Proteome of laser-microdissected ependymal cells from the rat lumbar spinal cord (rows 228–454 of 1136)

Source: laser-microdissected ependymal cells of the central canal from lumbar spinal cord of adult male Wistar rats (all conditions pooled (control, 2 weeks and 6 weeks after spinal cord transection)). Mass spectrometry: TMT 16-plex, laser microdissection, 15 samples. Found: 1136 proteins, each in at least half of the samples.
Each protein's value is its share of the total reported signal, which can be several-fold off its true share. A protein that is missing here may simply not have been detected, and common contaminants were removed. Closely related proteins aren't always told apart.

228. Tcp1 T-complex protein 1 subunit alpha | 0.1%
229. Akr1b1 Aldo-keto reductase family 1 member B1 | 0.1%
230. Tpm3 Tropomyosin alpha-3 chain | 0.1%
231. Erh Enhancer of rudimentary homolog | 0.1%
232. Mthfd1 C-1-tetrahydrofolate synthase, cytoplasmic | 0.1%
233. Slc25a5 ADP/ATP translocase 2 | 0.1%
234. Lgals1 Galectin-1 | 0.1%
235. Cndp2 Cytosolic non-specific dipeptidase | 0.1%
236. Rps19 Small ribosomal subunit protein eS19 | 0.1%
237. Fus Fus RNA binding protein | 0.1%
238. Dnm2 Dynamin-2 | 0.1%
239. Ahcy Adenosylhomocysteinase | 0.1%
240. Dnm1l Dynamin-1-like protein | 0.099%
241. Ran/Rasl2-9 GTP-binding nuclear protein Ran | 0.099%
242. Abhd14b Putative protein-lysine deacylase ABHD14B | 0.099%
243. Calb2 Calretinin | 0.099%
244. Srsf2 Serine/arginine-rich splicing factor 2 | 0.099%
245. Smc5 Structural maintenance of chromosomes protein 5 | 0.099%
246. Dld Dihydrolipoyl dehydrogenase, mitochondrial | 0.098%
247. Asph Aspartyl/asparaginyl beta-hydroxylase | 0.098%
248. Cs Citrate synthase, mitochondrial | 0.098%
249. Pura Transcriptional activator protein Pur-alpha | 0.098%
250. Idh3a Isocitrate dehydrogenase [NAD] subunit alpha, mitochondrial | 0.097%
251. Ddx17 RNA helicase | 0.096%
252. Rpl8 Large ribosomal subunit protein uL2 | 0.096%
253. Sarnp SAP domain-containing ribonucleoprotein | 0.096%
254. Uqcrc1 Cytochrome b-c1 complex subunit 1, mitochondrial | 0.094%
255. Vdac3 Non-selective voltage-gated ion channel VDAC3 | 0.093%
256. Rpl11 Large ribosomal subunit protein uL5 | 0.092%
257. Atic Bifunctional purine biosynthesis protein ATIC | 0.092%
258. Gsta3/Gsta5 Glutathione S-transferase alpha-3 | 0.091%
259. Vcl Vinculin | 0.091%
260. Rab11b/Rab11a Ras-related protein Rab-11B | 0.091%
261. Ddx1 ATP-dependent RNA helicase DDX1 | 0.091%
262. Iqgap2 IQ motif containing GTPase activating protein 2 | 0.091%
263. Glo1 Lactoylglutathione lyase | 0.09%
264. Rps10 Small ribosomal subunit protein eS10 | 0.089%
265. Psmd2 26S proteasome non-ATPase regulatory subunit 2 | 0.089%
266. Fabp7 Fatty acid-binding protein, brain | 0.089%
267. Rab1A Ras-related protein Rab-1A | 0.089%
268. Acadl Long-chain specific acyl-CoA dehydrogenase, mitochondrial | 0.088%
269. Txn Thioredoxin | 0.088%
270. Pdha1 Pyruvate dehydrogenase E1 component subunit alpha, somatic form, mitochondrial | 0.088%
271. Pdlim4 PDZ and LIM domain protein 4 | 0.088%
272. Rac1 Ras-related C3 botulinum toxin substrate 1 | 0.087%
273. Fkbp1a Peptidyl-prolyl cis-trans isomerase FKBP1A | 0.087%
274. Rpsa Small ribosomal subunit protein uS2 | 0.085%
275. Hmgn5 High mobility group nucleosome-binding domain-containing protein 5 | 0.085%
276. Psip1 PC4 and SFRS1-interacting protein | 0.085%
277. Cox6c2/Cox6c1 Cytochrome c oxidase subunit 6C-2 | 0.085%
278. Abat 4-aminobutyrate aminotransferase, mitochondrial | 0.084%
279. Rps12 Small ribosomal subunit protein eS12 | 0.084%
280. Syn1 Synapsin-1 | 0.084%
281. Hist3h2ba Histone H2B | 0.083%
282. Dlst Dihydrolipoyllysine-residue succinyltransferase component of 2-oxoglutarate dehydrogenase complex, mitochondrial | 0.083%
283. Tpr Nucleoprotein TPR | 0.083%
284. Rps3 Small ribosomal subunit protein uS3 | 0.083%
285. Tmsb4x Thymosin beta-4 | 0.083%
286. Psmc3 26S proteasome regulatory subunit 6A | 0.082%
287. Ptges3 Prostaglandin E synthase 3 | 0.082%
288. Mt3 Metallothionein-3 | 0.082%
289. Pak2/Pak3/Pak1 Serine/threonine-protein kinase PAK 2 | 0.081%
290. Pgm1 Phosphoglucomutase-1 | 0.08%
291. Prps1 Ribose-phosphate pyrophosphokinase 1 | 0.079%
292. Ppid Peptidyl-prolyl cis-trans isomerase D | 0.079%
293. Rps5 Small ribosomal subunit protein uS7 | 0.079%
294. Cnp 2',3'-cyclic-nucleotide 3'-phosphodiesterase | 0.078%
295. Crip2 Cysteine-rich protein 2 | 0.078%
296. Cyc1 Cytochrome c-1 | 0.078%
297. Eml2 Echinoderm microtubule-associated protein-like 2 | 0.078%
298. Sncg Gamma-synuclein | 0.078%
299. Cox4i1 Cytochrome c oxidase subunit 4 isoform 1, mitochondrial | 0.077%
300. Eef1g Elongation factor 1-gamma | 0.077%
301. Rpl7a Large ribosomal subunit protein eL8 | 0.077%
302. Ndufs6 NADH dehydrogenase [ubiquinone] iron-sulfur protein 6, mitochondrial | 0.076%
303. Psma4 Proteasome subunit alpha type-4 | 0.076%
304. Map1b Microtubule-associated protein 1B | 0.076%
305. Anxa11 Annexin | 0.076%
306. Rps7 Small ribosomal subunit protein eS7 | 0.076%
307. Map1a Microtubule-associated protein 1A | 0.076%
308. Pfn1 Profilin-1 | 0.075%
309. Usp5 Ubiquitin carboxyl-terminal hydrolase | 0.075%
310. Slc25a4 ADP/ATP translocase 1 | 0.075%
311. Oscp1 Protein OSCP1 | 0.075%
312. H1-0 Histone H1.0 | 0.075%
313. Pcbp2 Pcbp2 protein | 0.075%
314. Lap3 Cytosol aminopeptidase | 0.075%
315. Rps2 Small ribosomal subunit protein uS5 | 0.075%
316. Psma7 Proteasome subunit alpha type-7 | 0.075%
317. Camk2g Calcium/calmodulin-dependent protein kinase type II subunit gamma | 0.074%
318. Rps13 Small ribosomal subunit protein uS15 | 0.074%
319. Cavin1 Caveolae-associated protein 1 | 0.074%
320. Arhgdia Rho GDP-dissociation inhibitor 1 | 0.074%
321. Atp5pb ATP synthase peripheral stalk subunit b, mitochondrial | 0.074%
322. Clic1 Chloride intracellular channel protein 1 | 0.074%
323. Lta4h Leukotriene A-4 hydrolase | 0.074%
324. Synpo2 Synaptopodin-2 | 0.074%
325. Rpl13 Large ribosomal subunit protein eL13 | 0.074%
326. Gnai2/Gnai1 Guanine nucleotide-binding protein G(i) subunit alpha-2 | 0.073%
327. Nsfl1c NSFL1 cofactor p47 | 0.073%
328. Pdia4 Protein disulfide-isomerase A4 | 0.072%
329. Hepacam Hepatic and glial cell adhesion molecule | 0.072%
330. Oxct1 Succinyl-CoA:3-ketoacid coenzyme A transferase 1, mitochondrial | 0.072%
331. Glul Glutamine synthetase | 0.072%
332. Myh10 Myosin-10 | 0.071%
333. Cdh2 Cadherin-2 | 0.071%
334. Dynll2 Dynein light chain 2, cytoplasmic | 0.071%
335. Rdx Radixin | 0.07%
336. Txnrd1 Thioredoxin reductase 1, cytoplasmic | 0.07%
337. Aldh6a1 Methylmalonate-semialdehyde/malonate-semialdehyde dehydrogenase [acylating], mitochondrial | 0.07%
338. Tuba4a Tubulin alpha-4A chain | 0.069%
339. Cox5b Cytochrome c oxidase subunit 5B, mitochondrial | 0.069%
340. Capza2 F-actin-capping protein subunit alpha-2 | 0.069%
341. Pa2g4 Proliferation-associated protein 2G4 | 0.069%
342. Timm8a Mitochondrial import inner membrane translocase subunit Tim8 A | 0.068%
343. Nucks1 Nuclear ubiquitous casein and cyclin-dependent kinase substrate 1 | 0.067%
344. Adh5 Alcohol dehydrogenase class-3 | 0.067%
345. Fis1 Mitochondrial fission 1 protein | 0.067%
346. Cbr1 Carbonyl reductase [NADPH] 1 | 0.066%
347. Epb41l2 Erythrocyte membrane protein band 4.1-like 2 | 0.066%
348. Rplp0 Large ribosomal subunit protein uL10 | 0.066%
349. Atp5f1d ATP synthase F(1) complex subunit delta, mitochondrial | 0.066%
350. Tfam Transcription factor A, mitochondrial | 0.065%
351. Eif4a2 Eukaryotic initiation factor 4A-II | 0.065%
352. Fasn Fatty acid synthase | 0.065%
353. Mapre1 Microtubule-associated protein RP/EB family member 1 | 0.065%
354. St13 Hsc70-interacting protein | 0.064%
355. Fubp1 Far upstream element-binding protein 1 | 0.064%
356. Atp1b2 Sodium/potassium-transporting ATPase subunit beta-2 | 0.064%
357. Naga Alpha-N-acetylgalactosaminidase | 0.064%
358. Pkm Pyruvate kinase PKM | 0.064%
359. Set Protein SET | 0.064%
360. Tubb3 Tubulin beta-3 chain | 0.064%
361. Ywhag 14-3-3 protein gamma | 0.063%
362. Arpc4 | 0.063%
363. Rsph1 Radial spoke head 1 homolog | 0.062%
364. Aimp1 Aminoacyl tRNA synthetase complex-interacting multifunctional protein 1 | 0.062%
365. Idh1 Isocitrate dehydrogenase [NADP] cytoplasmic | 0.062%
366. Sccpdh Saccharopine dehydrogenase-like oxidoreductase | 0.062%
367. Bbox1 Gamma-butyrobetaine dioxygenase | 0.061%
368. Ddx3y | 0.061%
369. Gja1 Gap junction alpha-1 protein | 0.061%
370. Pdcd5 Programmed cell death protein 5 | 0.061%
371. Ewsr1 EWS RNA-binding protein 1 | 0.061%
372. Idh3B Isocitrate dehydrogenase [NAD] subunit beta, mitochondrial | 0.061%
373. Prdx5 Peroxiredoxin-5, mitochondrial | 0.061%
374. Tra2b Transformer-2 protein homolog beta | 0.06%
375. Gstp1 Glutathione S-transferase P | 0.06%
376. Atp5f1e ATP synthase F(1) complex subunit epsilon, mitochondrial | 0.06%
377. Pdpr Pyruvate dehydrogenase phosphatase regulatory subunit, mitochondrial | 0.06%
378. Eprs1 Bifunctional glutamate/proline--tRNA ligase | 0.06%
379. Rps25 Small ribosomal subunit protein eS25 | 0.06%
380. Numa1 Nuclear mitotic apparatus protein 1 | 0.059%
381. Pgm3 Phosphoacetylglucosamine mutase | 0.059%
382. Dstn Destrin | 0.059%
383. Gstm5 Glutathione S-transferase Mu 5 | 0.059%
384. Nnt NAD(P) transhydrogenase, mitochondrial | 0.059%
385. Rpl18 Large ribosomal subunit protein eL18 | 0.059%
386. Trim28 Transcription intermediary factor 1-beta | 0.058%
387. Rsph4a Radial spoke head component 4A | 0.058%
388. Dlat Dihydrolipoyllysine-residue acetyltransferase component of pyruvate dehydrogenase complex, mitochondrial | 0.058%
389. Atp1b1 Sodium/potassium-transporting ATPase subunit beta-1 | 0.058%
390. Elavl1 ELAV-like protein 1 | 0.058%
391. Ykt6 Synaptobrevin homolog YKT6 | 0.058%
392. Psmc4 26S proteasome regulatory subunit 6B | 0.058%
393. Pdap1 28 kDa heat- and acid-stable phosphoprotein | 0.058%
394. Hint1 Adenosine 5'-monophosphoramidase HINT1 | 0.058%
395. Rpn1 Dolichyl-diphosphooligosaccharide--protein glycosyltransferase subunit 1 | 0.057%
396. Cand1 Cullin-associated NEDD8-dissociated protein 1 | 0.057%
397. Atp6v1b2 V-type proton ATPase subunit B, brain isoform | 0.057%
398. Gnao1 Guanine nucleotide-binding protein G(o) subunit alpha | 0.057%
399. Rab10/Rab13 Ras-related protein Rab-10 | 0.056%
400. Sod2 Superoxide dismutase [Mn], mitochondrial | 0.056%
401. Capzb F-actin-capping protein subunit beta | 0.056%
402. Slc1a2 Excitatory amino acid transporter 2 | 0.056%
403. Skp1 S-phase kinase-associated protein 1 | 0.056%
404. Timm13 Mitochondrial import inner membrane translocase subunit Tim13 | 0.056%
405. Snrpd2 Small nuclear ribonucleoprotein Sm D2 | 0.056%
406. Stmn1 Stathmin | 0.056%
407. Atp5mf ATP synthase F(0) complex subunit f, mitochondrial | 0.056%
408. Sec23a Protein transport protein SEC23 | 0.056%
409. Grhpr Glyoxylate reductase/hydroxypyruvate reductase | 0.056%
410. Atp6v1a V-type proton ATPase catalytic subunit A | 0.055%
411. Mtpn Myotrophin | 0.055%
412. Hnrnph3 Heterogeneous nuclear ribonucleoprotein H3 | 0.055%
413. Ilf3 Interleukin enhancer-binding factor 3 | 0.055%
414. Rap1b/Rap1a Ras-related protein Rap-1b | 0.055%
415. Psma5 Proteasome subunit alpha type-5 | 0.055%
416. Adk Adenosine kinase | 0.054%
417. Cotl1 Coactosin-like protein | 0.054%
418. Anxa1 Annexin A1 | 0.054%
419. Rpl31 Large ribosomal subunit protein eL31 | 0.054%
420. Penk Proenkephalin-A | 0.054%
421. LOC100361018 | 0.054%
422. Snx3 Sorting nexin-3 | 0.054%
423. Pcyt1a/Pcyt1b Choline-phosphate cytidylyltransferase A | 0.054%
424. Idh3g Isocitrate dehydrogenase [NAD] subunit gamma 1, mitochondrial | 0.054%
425. Snrpd3 Small nuclear ribonucleoprotein Sm D3 | 0.054%
426. Lztfl1 Leucine zipper transcription factor-like protein 1 | 0.054%
427. Pgrmc1 Membrane-associated progesterone receptor component 1 | 0.053%
428. Prdx4 Peroxiredoxin-4 | 0.053%
429. Ddah2 Putative hydrolase DDAH2 | 0.053%
430. Tpt1 Translationally-controlled tumor protein | 0.053%
431. Nipsnap2 Glioblastoma amplified sequence | 0.053%
432. Ilf2 Interleukin enhancer-binding factor 2 | 0.053%
433. Ndrg2 Protein NDRG2 | 0.053%
434. Myef2 Myelin expression factor 2 | 0.053%
435. Ctsd Cathepsin D | 0.053%
436. Psmc2 26S proteasome regulatory subunit 7 | 0.053%
437. Cap1 Adenylyl cyclase-associated protein 1 | 0.053%
438. Ahcyl1 S-adenosylhomocysteine hydrolase-like protein 1 | 0.052%
439. Rps14 Small ribosomal subunit protein uS11 | 0.052%
440. Akr7a2 Aflatoxin B1 aldehyde reductase member 2 | 0.052%
441. Dnpep Aspartyl aminopeptidase | 0.052%
442. Ube2n Ubiquitin-conjugating enzyme E2 N | 0.052%
443. Tln1 Talin 1 | 0.052%
444. Nucb2 Nucleobindin-2 | 0.052%
445. Tmx1 Thioredoxin-related transmembrane protein 1 | 0.052%
446. Erlin2 Erlin-2 | 0.052%
447. Hnrnph1 Heterogeneous nuclear ribonucleoprotein H | 0.052%
448. Ptpn11 Tyrosine-protein phosphatase non-receptor type 11 | 0.052%
449. Hsd17b4 Peroxisomal multifunctional enzyme type 2 | 0.051%
450. Tppp Tubulin polymerization-promoting protein | 0.051%
451. Ak7 Adenylate kinase 7 | 0.051%
452. Rtraf RNA transcription, translation and transport factor protein | 0.051%
453. Psmd1 26S proteasome non-ATPase regulatory subunit 1 | 0.051%
454. Kpnb1 Importin subunit beta-1 | 0.051%